B4E1J2 – cDNA FLJ54229, Homo sapiens

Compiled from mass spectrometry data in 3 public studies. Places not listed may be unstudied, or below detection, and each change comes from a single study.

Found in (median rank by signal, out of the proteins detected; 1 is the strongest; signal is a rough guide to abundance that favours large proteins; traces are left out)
• gingival fibroblasts (Homo sapiens with Human alphaherpesvirus 1) | #2400 of 5200 (1 study)
• Mast97 cells | #3900 of 8700 (1 study)
• MAST109 cells | #4100 of 8700 (1 study)
• KCNR cells | #4400 of 8700 (1 study)

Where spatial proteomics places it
• golgi apparatus | HEK293 cells